## pi038 (Deoxyribonuclease Tat-D), Schizosaccharomyces pombe

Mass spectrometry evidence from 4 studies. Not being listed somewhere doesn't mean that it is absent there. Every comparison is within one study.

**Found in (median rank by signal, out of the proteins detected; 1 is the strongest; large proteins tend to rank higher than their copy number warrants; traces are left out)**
• cultured cells | rank 1500 of 2400 (3 studies, 1400 to 1900)

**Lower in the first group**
• phosphate-free medium for 8 h vs before starvation — Schizosaccharomyces pombe whole-cell lysates — 1.6×
• phosphate-free medium for 12 h vs before starvation — Schizosaccharomyces pombe whole-cell lysates — 1.7×
• phosphate-free medium for 24 h vs before starvation — Schizosaccharomyces pombe whole-cell lysates — 1.8×